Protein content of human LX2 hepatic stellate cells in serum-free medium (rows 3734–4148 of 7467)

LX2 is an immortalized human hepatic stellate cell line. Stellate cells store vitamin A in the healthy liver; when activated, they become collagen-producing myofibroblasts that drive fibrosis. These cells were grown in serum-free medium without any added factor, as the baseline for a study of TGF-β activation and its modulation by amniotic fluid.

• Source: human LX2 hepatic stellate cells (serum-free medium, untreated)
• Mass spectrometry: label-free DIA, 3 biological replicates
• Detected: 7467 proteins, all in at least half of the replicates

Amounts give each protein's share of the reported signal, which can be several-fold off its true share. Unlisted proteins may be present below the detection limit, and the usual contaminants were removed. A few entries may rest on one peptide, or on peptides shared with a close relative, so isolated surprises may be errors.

Gene	Protein name	Share (ppm)	Seen in
OSBPL3	Oxysterol-binding protein-related protein 3	29	3/3
DNAJC21	DnaJ homolog subfamily C member 21	29	3/3
GFPT2	Glutamine--fructose-6-phosphate aminotransferase [isomerizing] 2	29	3/3
MBLAC2	Acyl-coenzyme A thioesterase MBLAC2	29	3/3
KDM1A	Lysine-specific histone demethylase 1A	29	3/3
TEX2	Testis-expressed protein 2	29	3/3
IGF1R	Insulin-like growth factor 1 receptor	29	3/3
EP300	Histone acetyltransferase p300	29	3/3
INPP4A	Inositol polyphosphate-4-phosphatase type I A	29	3/3
NOC3L	Nucleolar complex protein 3 homolog	29	3/3
TRAPPC12	Trafficking protein particle complex subunit 12	29	3/3
TERF2	Telomeric repeat-binding factor 2	29	3/3
SUOX	Sulfite oxidase, mitochondrial	29	3/3
WDR81	WD repeat-containing protein 81	29	3/3
PEG10	Retrotransposon-derived protein PEG10	29	3/3
RPS4Y1	Small ribosomal subunit protein eS4, Y isoform 1	29	3/3
RPRD1A	Regulation of nuclear pre-mRNA domain-containing protein 1A	29	3/3
NCKAP5L	Nck-associated protein 5-like	29	3/3
BID	BH3-interacting domain death agonist	29	3/3
SLX9	Ribosome biogenesis protein SLX9 homolog	29	3/3
BIN3	Bridging integrator 3	29	3/3
CEP97	Centrosomal protein of 97 kDa	29	3/3
TRAPPC6B	Trafficking protein particle complex subunit 6B	29	3/3
CHST14	Carbohydrate sulfotransferase 14	29	3/3
NKTR	NK-tumor recognition protein	29	3/3
NHSL3	NHS-like protein 3	29	3/3
ZNF598	E3 ubiquitin-protein ligase ZNF598	29	3/3
TRNAU1AP	tRNA selenocysteine 1-associated protein 1	29	3/3
LRCH3	DISP complex protein LRCH3	29	3/3
RTN4IP1	NAD(P)H oxidoreductase RTN4IP1, mitochondrial	29	3/3
EXT2	Exostosin-2	29	3/3
MEAF6	Chromatin modification-related protein MEAF6	29	3/3
VPS33B	Vacuolar protein sorting-associated protein 33B	29	3/3
EML3	Echinoderm microtubule-associated protein-like 3	29	3/3
NME3	Nucleoside diphosphate kinase 3	29	3/3
PRKCD	Protein kinase C delta type	29	3/3
MED24	Mediator of RNA polymerase II transcription subunit 24	29	3/3
SUPT4H1	Transcription elongation factor SPT4	29	3/3
MRTFA	Myocardin-related transcription factor A	29	3/3
SLMAP	Sarcolemmal membrane-associated protein	28	3/3
RPP38	Ribonuclease P protein subunit p38	28	3/3
SELENON	Selenoprotein N	28	3/3
ADCK2	Uncharacterized aarF domain-containing protein kinase 2	28	3/3
WAC	WW domain-containing adapter protein with coiled-coil	28	3/3
OGFOD3	2-oxoglutarate and iron-dependent oxygenase domain-containing protein 3	28	3/3
MTPAP	Poly(A) RNA polymerase, mitochondrial	28	3/3
EPHA4	Ephrin type-A receptor 4	28	3/3
MRTFB	Myocardin-related transcription factor B	28	3/3
ATF7IP	Activating transcription factor 7-interacting protein 1	28	3/3
BCAR3	Breast cancer anti-estrogen resistance protein 3	28	3/3
FHOD1	FH1/FH2 domain-containing protein 1	28	3/3
STIM2	Stromal interaction molecule 2	28	3/3
GOSR1	Golgi SNAP receptor complex member 1	28	3/3
TLE3	Transducin-like enhancer protein 3	28	3/3
MTMR12	Myotubularin-related protein 12	28	3/3
ANKS6	Ankyrin repeat and SAM domain-containing protein 6	28	3/3
TCIRG1	V-type proton ATPase 116 kDa subunit a 3	28	3/3
CDS2	Phosphatidate cytidylyltransferase 2	28	3/3
WARS2	Tryptophan--tRNA ligase, mitochondrial	28	3/3
UBR1	E3 ubiquitin-protein ligase UBR1	28	3/3
LRBA	Lipopolysaccharide-responsive and beige-like anchor protein	28	3/3
ACADM	Medium-chain specific acyl-CoA dehydrogenase, mitochondrial	28	3/3
STXBP5	Syntaxin-binding protein 5	28	3/3
UBR5	E3 ubiquitin-protein ligase UBR5	28	3/3
AARSD1	Alanyl-tRNA editing protein Aarsd1	28	3/3
CDK17	Cyclin-dependent kinase 17	28	3/3
RBM19	Probable RNA-binding protein 19	28	3/3
IPO13	Importin-13	28	3/3
MOSPD2	Motile sperm domain-containing protein 2	28	3/3
GABARAPL2	Gamma-aminobutyric acid receptor-associated protein-like 2	28	3/3
TSPAN6	Tetraspanin-6	28	3/3
THOC5	THO complex subunit 5	28	3/3
ELP4	Elongator complex protein 4	28	3/3
PHACTR4	Phosphatase and actin regulator 4	28	3/3
ACVR1	Activin receptor type-1	28	3/3
TMEM70	Transmembrane protein 70, mitochondrial	28	3/3
TRIM21	E3 ubiquitin-protein ligase TRIM21	28	3/3
KIF24	Kinesin-like protein KIF24	28	3/3
ADO	2-aminoethanethiol dioxygenase	28	3/3
MTRR	Methionine synthase reductase	28	3/3
OSBPL11	Oxysterol-binding protein-related protein 11	28	3/3
CDC16	Cell division cycle protein 16 homolog	28	3/3
TSPYL5	Testis-specific Y-encoded-like protein 5	28	3/3
LGALSL	Galectin-related protein	28	3/3
KNL1	Outer kinetochore KNL1 complex subunit KNL1	28	3/3
ZC3H13	Zinc finger CCCH domain-containing protein 13	28	3/3
NF2	Merlin	28	3/3
COQ7	NADPH-dependent 3-demethoxyubiquinone 3-hydroxylase, mitochondrial	28	3/3
FIP1L1	Pre-mRNA 3'-end-processing factor FIP1	28	3/3
GMPR	GMP reductase 1	28	3/3
SEPTIN10	Septin-10	28	3/3
STAU2	Double-stranded RNA-binding protein Staufen homolog 2	28	3/3
SLC5A3	Sodium/myo-inositol cotransporter	28	3/3
NOM1	Nucleolar MIF4G domain-containing protein 1	28	3/3
GTPBP10	GTP-binding protein 10	28	3/3
RPIA	Ribose-5-phosphate isomerase	28	3/3
CDC5L	Cell division cycle 5-like protein	28	3/3
TMEM115	Transmembrane protein 115	28	3/3
ARMC8	Armadillo repeat-containing protein 8	28	3/3
P3H3	Prolyl 3-hydroxylase 3	28	3/3
ARAP3	Arf-GAP with Rho-GAP domain, ANK repeat and PH domain-containing protein 3	28	3/3
DDX21	Nucleolar RNA helicase 2	28	3/3
HSF1	Heat shock factor protein 1	28	3/3
AGAP3	Arf-GAP with GTPase, ANK repeat and PH domain-containing protein 3	28	3/3
FAM120C	Constitutive coactivator of PPAR-gamma-like protein 2	28	3/3
ZNF579	Zinc finger protein 579	28	3/3
RCN2	Reticulocalbin-2	28	3/3
NAV3	Neuron navigator 3	28	3/3
PXK	PX domain-containing protein kinase-like protein	28	3/3
NARS2	Asparaginyl-tRNA synthetase	28	3/3
SBF2	Myotubularin-related protein 13	28	3/3
COMMD6	COMM domain-containing protein 6	28	3/3
POLD3	DNA polymerase delta subunit 3	28	3/3
ATP6V1F	V-type proton ATPase subunit F	28	3/3
CDC25C	M-phase inducer phosphatase 3	28	3/3
CALCOCO1	Calcium-binding and coiled-coil domain-containing protein 1	28	3/3
POGLUT2	Protein O-glucosyltransferase 2	28	3/3
FCHSD2	F-BAR and double SH3 domains protein 2	28	3/3
ARIH1	E3 ubiquitin-protein ligase ARIH1	28	3/3
TP53RK	EKC/KEOPS complex subunit TP53RK	28	3/3
MAPK9	Mitogen-activated protein kinase 9	28	3/3
SLC33A1	Acetyl-coenzyme A transporter 1	28	3/3
RBM17	Splicing factor 45	28	3/3
IFIT2	Interferon-induced protein with tetratricopeptide repeats 2	28	3/3
SPC25	Kinetochore protein Spc25	27	3/3
NPM2	Nucleoplasmin-2	27	3/3
HADH	Hydroxyacyl-coenzyme A dehydrogenase, mitochondrial	27	3/3
CCS	Copper chaperone for superoxide dismutase	27	3/3
FUCA2	Plasma alpha-L-fucosidase	27	3/3
AVL9	Late secretory pathway protein AVL9 homolog	27	3/3
KAT8	Histone acetyltransferase KAT8	27	3/3
DMXL1	DmX-like protein 1	27	3/3
UPF3B	Regulator of nonsense transcripts 3B	27	3/3
GDAP1	Ganglioside-induced differentiation-associated protein 1	27	3/3
DNPH1	5-hydroxymethyl-dUMP N-hydrolase	27	2/3
GM2A	Ganglioside GM2 activator	27	3/3
AFG2A	ATPase family gene 2 protein homolog A	27	3/3
EPN2	Epsin-2	27	3/3
PUM2	Pumilio homolog 2	27	3/3
MROH1	Maestro heat-like repeat-containing protein family member 1	27	3/3
BCKDK	Branched-chain alpha-ketoacid dehydrogenase kinase	27	3/3
DDI2	Protein DDI1 homolog 2	27	3/3
LRP10	Low-density lipoprotein receptor-related protein 10	27	3/3
CAMK1	Calcium/calmodulin-dependent protein kinase type 1	27	3/3
USP8	Ubiquitin carboxyl-terminal hydrolase 8	27	3/3
DDT	D-dopachrome decarboxylase	27	3/3
ZC3H7B	Zinc finger CCCH domain-containing protein 7B	27	3/3
ZCCHC8	Zinc finger CCHC domain-containing protein 8	27	3/3
LRCH4	Leucine-rich repeat and calponin homology domain-containing protein 4	27	3/3
AGRN	Agrin	27	3/3
RPTOR	Regulatory-associated protein of mTOR	27	3/3
MEMO1	Protein MEMO1	27	3/3
GSTM4	Glutathione S-transferase Mu 4	27	3/3
RBM23	Probable RNA-binding protein 23	27	3/3
RFX1	MHC class II regulatory factor RFX1	27	3/3
COMMD7	COMM domain-containing protein 7	27	3/3
CARMIL1	F-actin-uncapping protein LRRC16A	27	3/3
GPT2	Alanine aminotransferase 2	27	3/3
PRPF39	Pre-mRNA-processing factor 39	27	3/3
NDUFS3	NADH dehydrogenase [ubiquinone] iron-sulfur protein 3, mitochondrial	27	3/3
C4A	Complement C4-A	27	3/3
SLC39A10	Zinc transporter ZIP10	27	3/3
NFKB2	Nuclear factor NF-kappa-B p100 subunit	27	3/3
AGPAT3	1-acyl-sn-glycerol-3-phosphate acyltransferase gamma	27	3/3
TXNDC17	Thioredoxin domain-containing protein 17	27	3/3
TONSL	Tonsoku-like protein	27	3/3
ITGA4	Integrin alpha-4	27	3/3
NFKBIB	NF-kappa-B inhibitor beta	27	3/3
ANAPC4	Anaphase-promoting complex subunit 4	27	3/3
TRMT1	tRNA (guanine(26)-N(2))-dimethyltransferase	27	3/3
LDLRAP1	Low density lipoprotein receptor adapter protein 1	27	3/3
PLS1	Plastin-1	27	3/3
NEK9	Serine/threonine-protein kinase Nek9	27	3/3
THAP12	52 kDa repressor of the inhibitor of the protein kinase	27	3/3
PDCD2L	Programmed cell death protein 2-like	27	3/3
ATP5IF1	ATPase inhibitor, mitochondrial	27	3/3
ZC3H15	Zinc finger CCCH domain-containing protein 15	27	3/3
TATDN1	Deoxyribonuclease TATDN1	27	3/3
ITGA7	Integrin alpha-7	27	3/3
BCS1L	Mitochondrial chaperone BCS1	27	3/3
TXLNG	Gamma-taxilin	27	3/3
SPINDOC	Spindlin interactor and repressor of chromatin-binding protein	27	3/3
HEATR5B	HEAT repeat-containing protein 5B	27	3/3
RAD18	E3 ubiquitin-protein ligase RAD18	27	3/3
CIZ1	Cip1-interacting zinc finger protein	27	3/3
ZC3HC1	Zinc finger C3HC-type protein 1	27	3/3
STARD13	StAR-related lipid transfer protein 13	27	3/3
INTS8	Integrator complex subunit 8	27	3/3
RRP9	U3 small nucleolar RNA-interacting protein 2	27	3/3
ERH	Enhancer of rudimentary homolog	27	3/3
MED12	Mediator of RNA polymerase II transcription subunit 12	27	3/3
DOP1B	Protein DOP1B	27	3/3
AURKB	Aurora kinase B	27	3/3
TMEM181	Transmembrane protein 181	27	3/3
DDX51	ATP-dependent RNA helicase DDX51	27	3/3
RTCA	RNA 3'-terminal phosphate cyclase	27	3/3
C5orf22	UPF0489 protein C5orf22	27	3/3
ASB1	Ankyrin repeat and SOCS box protein 1	27	3/3
TFE3	Transcription factor E3	26	3/3
METTL9	Protein-L-histidine N-pros-methyltransferase	26	3/3
PTX3	Pentraxin-related protein PTX3	26	3/3
SFXN2	Sideroflexin-2	26	3/3
TMEM209	Transmembrane protein 209	26	3/3
PDK3	[Pyruvate dehydrogenase (acetyl-transferring)] kinase isozyme 3, mitochondrial	26	3/3
EPM2AIP1	EPM2A-interacting protein 1	26	3/3
HAUS6	HAUS augmin-like complex subunit 6	26	3/3
SELENOF	Selenoprotein F	26	3/3
UBA7	Ubiquitin-like modifier-activating enzyme 7	26	3/3
DPF2	Zinc finger protein ubi-d4	26	3/3
CFAP298	Cilia- and flagella-associated protein 298	26	3/3
ADAM17	Disintegrin and metalloproteinase domain-containing protein 17	26	3/3
DPYSL4	Dihydropyrimidinase-related protein 4	26	3/3
ANP32E	Acidic leucine-rich nuclear phosphoprotein 32 family member E	26	3/3
GRIPAP1	GRIP1-associated protein 1	26	3/3
GPN3	GPN-loop GTPase 3	26	3/3
RBM39	RNA-binding protein 39	26	3/3
ALDH1A3	Retinaldehyde dehydrogenase 3	26	3/3
DMAC2	Distal membrane-arm assembly complex protein 2	26	3/3
SPAG5	Sperm-associated antigen 5	26	3/3
POLR2G	DNA-directed RNA polymerase II subunit RPB7	26	3/3
REEP3	Receptor expression-enhancing protein 3	26	3/3
IBTK	Inhibitor of Bruton tyrosine kinase	26	3/3
PTPRS	Receptor-type tyrosine-protein phosphatase S	26	3/3
GSTT2	Glutathione S-transferase theta-2	26	3/3
PARD3	Partitioning defective 3 homolog	26	3/3
ANAPC1	Anaphase-promoting complex subunit 1	26	3/3
CWF19L1	CWF19-like protein 1	26	3/3
TUBGCP5	Gamma-tubulin complex component 5	26	3/3
SOWAHC	Ankyrin repeat domain-containing protein SOWAHC	26	3/3
NRF1	Nuclear respiratory factor 1	26	3/3
NDFIP2	NEDD4 family-interacting protein 2	26	3/3
UCK1	Uridine-cytidine kinase 1	26	3/3
CSNK1E	Casein kinase I isoform epsilon	26	3/3
TAB2	TGF-beta-activated kinase 1 and MAP3K7-binding protein 2	26	3/3
CRMP1	Dihydropyrimidinase-related protein 1	26	3/3
HNRNPDL	Heterogeneous nuclear ribonucleoprotein D-like	26	3/3
UBIAD1	UbiA prenyltransferase domain-containing protein 1	26	3/3
VPS50	Syndetin	26	3/3
ABL1	Tyrosine-protein kinase ABL1	26	3/3
TBC1D10A	TBC1 domain family member 10A	26	3/3
UBTF	Nucleolar transcription factor 1	26	3/3
EARS2	Nondiscriminating glutamyl-tRNA synthetase EARS2, mitochondrial	26	3/3
RPS7	Small ribosomal subunit protein eS7	26	3/3
CCNH	Cyclin-H	26	3/3
RXRB	Retinoic acid receptor RXR-beta	26	3/3
NCKIPSD	NCK-interacting protein with SH3 domain	26	3/3
MAN1A2	Mannosyl-oligosaccharide 1,2-alpha-mannosidase IB	26	3/3
BOK	Bcl-2-related ovarian killer protein	26	3/3
BRD8	Bromodomain-containing protein 8	26	3/3
CHD1L	Chromodomain-helicase-DNA-binding protein 1-like	26	3/3
FAM83D	Protein FAM83D	26	3/3
SHKBP1	SH3KBP1-binding protein 1	26	3/3
MAP3K7	Mitogen-activated protein kinase kinase kinase 7	26	3/3
INTS3	Integrator complex subunit 3	26	3/3
FDX1	Adrenodoxin, mitochondrial	26	3/3
DHRS13	Dehydrogenase/reductase SDR family member 13	26	3/3
VPS51	Vacuolar protein sorting-associated protein 51 homolog	26	3/3
MTIF2	Translation initiation factor IF-2, mitochondrial	26	3/3
TSPYL4	Testis-specific Y-encoded-like protein 4	26	3/3
PIGS	GPI-anchor transamidase component PIGS	26	3/3
ABCB8	Mitochondrial potassium channel ATP-binding subunit	26	3/3
LPCAT4	Lysophospholipid acyltransferase LPCAT4	26	3/3
PDCD2	Programmed cell death protein 2	26	3/3
KIF5C	Kinesin heavy chain isoform 5C	26	3/3
ANKRD50	Ankyrin repeat domain-containing protein 50	26	3/3
DPCD	Protein DPCD	26	3/3
MED16	Mediator of RNA polymerase II transcription subunit 16	26	3/3
CEP170B	Centrosomal protein of 170 kDa protein B	26	3/3
LPAR1	Lysophosphatidic acid receptor 1	26	3/3
TFDP1	Transcription factor Dp-1	26	3/3
BTAF1	TATA-binding protein-associated factor 172	26	3/3
VMA12	Vacuolar ATPase assembly protein VMA12	26	3/3
YLPM1	YLP motif-containing protein 1	26	3/3
TTLL12	Tubulin--tyrosine ligase-like protein 12	26	3/3
DNAAF5	Dynein axonemal assembly factor 5	26	3/3
MOSPD1	Motile sperm domain-containing protein 1	26	3/3
GPN1	GPN-loop GTPase 1	26	3/3
EXOSC4	Exosome complex component RRP41	26	3/3
SLC4A7	Sodium bicarbonate cotransporter 3	26	3/3
AKR1B10	Aldo-keto reductase family 1 member B10	26	3/3
KYAT3	Kynurenine--oxoglutarate transaminase 3	26	3/3
SCYL2	SCY1-like protein 2	25	3/3
AP3S1	AP-3 complex subunit sigma-1	25	3/3
PLGRKT	Plasminogen receptor (KT)	25	3/3
DPH2	2-(3-amino-3-carboxypropyl)histidine synthase subunit 2	25	3/3
LIG4	DNA ligase 4	25	3/3
STXBP6	Syntaxin-binding protein 6	25	3/3
FOXJ2	Forkhead box protein J2	25	3/3
DIMT1	Dimethyladenosine transferase	25	3/3
TTF2	Transcription termination factor 2	25	3/3
DIXDC1	Dixin	25	3/3
ECD	Protein ecdysoneless homolog	25	3/3
RYBP	RING1 and YY1-binding protein	25	3/3
PRXL2B	Prostamide/prostaglandin F synthase	25	3/3
HINT3	Adenosine 5'-monophosphoramidase HINT3	25	3/3
PKP4	Plakophilin-4	25	3/3
C17orf75	Protein Njmu-R1	25	3/3
SRSF9	Serine/arginine-rich splicing factor 9	25	3/3
CCNB2	G2/mitotic-specific cyclin-B2	25	3/3
PAM16	Mitochondrial import inner membrane translocase subunit TIM16	25	3/3
SHC1	SHC-transforming protein 1	25	3/3
GEMIN6	Gem-associated protein 6	25	3/3
NR2F1	COUP transcription factor 1	25	3/3
CDH11	Cadherin-11	25	3/3
PDIA5	Protein disulfide-isomerase A5	25	3/3
PACSIN3	Protein kinase C and casein kinase substrate in neurons protein 3	25	3/3
EPHB4	Ephrin type-B receptor 4	25	3/3
CIC	Protein capicua homolog	25	3/3
SRXN1	Sulfiredoxin-1	25	3/3
BECN1	Beclin-1	25	3/3
COX7C	Cytochrome c oxidase subunit 7C, mitochondrial	25	3/3
UBL4A	Ubiquitin-like protein 4A	25	3/3
MRPL42	Large ribosomal subunit protein mL42	25	3/3
DKK3	Dickkopf-related protein 3	25	3/3
DHX36	ATP-dependent DNA/RNA helicase DHX36	25	3/3
MICALL2	MICAL-like protein 2	25	3/3
GOLM1	Golgi membrane protein 1	25	3/3
MPDZ	Multiple PDZ domain protein	25	3/3
PIAS1	E3 SUMO-protein ligase PIAS1	25	3/3
RALGPS2	Ras-specific guanine nucleotide-releasing factor RalGPS2	25	3/3
PLEKHF2	Pleckstrin homology domain-containing family F member 2	25	3/3
SLC37A4	Glucose-6-phosphate exchanger SLC37A4	25	3/3
OBSL1	Obscurin-like protein 1	25	3/3
GUF1	Translation factor GUF1, mitochondrial	25	3/3
ZNHIT2	Zinc finger HIT domain-containing protein 2	25	3/3
SMG1	Serine/threonine-protein kinase SMG1	25	3/3
XIAP	E3 ubiquitin-protein ligase XIAP	25	3/3
PCDHGC3	Protocadherin gamma-C3	25	3/3
SELENOO	Protein adenylyltransferase SelO, mitochondrial	25	3/3
CYTH3	Cytohesin-3	25	3/3
SREBF2	Sterol regulatory element-binding protein 2	25	3/3
FKRP	Ribitol 5-phosphate transferase FKRP	25	3/3
NDRG2	Protein NDRG2	25	3/3
PLSCR1	Phospholipid scramblase 1	25	3/3
TARS2	Threonine--tRNA ligase, mitochondrial	25	3/3
RABEP2	Rab GTPase-binding effector protein 2	25	3/3
CHTF18	Chromosome transmission fidelity protein 18 homolog	25	3/3
POLR1B	DNA-directed RNA polymerase I subunit RPA2	25	3/3
ARMC6	Armadillo repeat-containing protein 6	25	3/3
JPT1	Jupiter microtubule associated homolog 1	25	3/3
SOS1	Son of sevenless homolog 1	25	3/3
AGO2	Protein argonaute-2	25	3/3
CCDC117	Coiled-coil domain-containing protein 117	25	3/3
DHX40	Probable ATP-dependent RNA helicase DHX40	25	3/3
MVK	Mevalonate kinase	25	3/3
APLP2	Amyloid beta precursor like protein 2	25	3/3
FAH	Fumarylacetoacetase	25	3/3
CRELD1	Protein disulfide isomerase CRELD1	25	3/3
PYCARD	Apoptosis-associated speck-like protein containing a CARD	25	3/3
EYA3	Protein phosphatase EYA3	25	3/3
DCLK1	Serine/threonine-protein kinase DCLK1	25	3/3
RABGEF1	Rab5 GDP/GTP exchange factor	25	3/3
TRIM26	Tripartite motif-containing protein 26	25	3/3
SCAP	Sterol regulatory element-binding protein cleavage-activating protein	25	3/3
TMEM223	Transmembrane protein 223	25	3/3
BSCL2	Seipin	25	3/3
GTPBP6	Putative GTP-binding protein 6	25	3/3
SLC9A7	Sodium/hydrogen exchanger 7	24	3/3
EOGT	EGF domain-specific O-linked N-acetylglucosamine transferase	24	3/3
SMARCA1	SWI/SNF-related matrix-associated actin-dependent regulator of chromatin subfamily A member 1	24	3/3
KPNA5	Importin subunit alpha-6	24	3/3
SLC20A2	Sodium-dependent phosphate transporter 2	24	3/3
UTP15	U3 small nucleolar RNA-associated protein 15 homolog	24	3/3
CEP76	Centrosomal protein of 76 kDa	24	3/3
NAA16	N-alpha-acetyltransferase 16, NatA auxiliary subunit	24	3/3
NCK2	Cytoplasmic protein NCK2	24	3/3
SAR1A	Small COPII coat GTPase SAR1A	24	3/3
JUNB	Transcription factor JunB	24	3/3
SNX7	Sorting nexin-7	24	3/3
APIP	Methylthioribulose-1-phosphate dehydratase	24	3/3
SLFN5	Schlafen family member 5	24	3/3
AMZ2	Archaemetzincin-2	24	3/3
CERCAM	Inactive glycosyltransferase 25 family member 3	24	3/3
TAMM41	Phosphatidate cytidylyltransferase, mitochondrial	24	3/3
EGLN1	Egl nine homolog 1	24	3/3
NABP2	SOSS complex subunit B1	24	3/3
ARPC5L	Actin-related protein 2/3 complex subunit 5-like protein	24	3/3
GINS4	DNA replication complex GINS protein SLD5	24	3/3
MOB2	MOB kinase activator 2	24	3/3
IFI35	Interferon-induced 35 kDa protein	24	3/3
POGLUT3	Protein O-glucosyltransferase 3	24	3/3
DSE	Dermatan-sulfate epimerase	24	3/3
ATP1A3	Sodium/potassium-transporting ATPase subunit alpha-3	24	3/3
BAG4	BAG family molecular chaperone regulator 4	24	3/3
ASCC1	Activating signal cointegrator 1 complex subunit 1	24	3/3
COQ10A	Coenzyme Q-binding protein COQ10 homolog A, mitochondrial	24	3/3
TGFB2	Transforming growth factor beta-2 proprotein	24	3/3
ZNF706	Zinc finger protein 706	24	3/3
CCPG1	Cell cycle progression protein 1	24	3/3
RNF2	E3 ubiquitin-protein ligase RING2	24	3/3
FRG1	Protein FRG1	24	3/3
KNTC1	Kinetochore-associated protein 1	24	3/3
GCLC	Glutamate--cysteine ligase catalytic subunit	24	3/3
VPS13D	Intermembrane lipid transfer protein VPS13D	24	3/3
ETS1	Protein C-ets-1	24	3/3
FMN2	Formin-2	24	3/3
SURF6	Surfeit locus protein 6	24	3/3
DYSF	Dysferlin	24	3/3
LRRC41	Leucine-rich repeat-containing protein 41	24	3/3
ARHGAP5	Rho GTPase-activating protein 5	24	3/3
EPHB2	Ephrin type-B receptor 2	24	3/3
COL1A2	Collagen alpha-2(I) chain	24	3/3
ZNF512	Zinc finger protein 512	24	3/3
STAMBP	STAM-binding protein	24	3/3
TOPBP1	DNA topoisomerase 2-binding protein 1	24	3/3
GGT7	Glutathione hydrolase 7	24	3/3
RASAL2	Ras GTPase-activating protein nGAP	24	3/3
UBE2C	Ubiquitin-conjugating enzyme E2 C	24	3/3
COG2	Conserved oligomeric Golgi complex subunit 2	24	3/3
ZDHHC13	Palmitoyltransferase ZDHHC13	24	3/3
KIAA1191	Putative monooxygenase p33MONOX	24	3/3
CBX5	Chromobox protein homolog 5	24	3/3
AK6	Adenylate kinase isoenzyme 6	24	3/3
ACTBL2	Beta-actin-like protein 2	24	3/3
TMX3	Protein disulfide-isomerase TMX3	24	3/3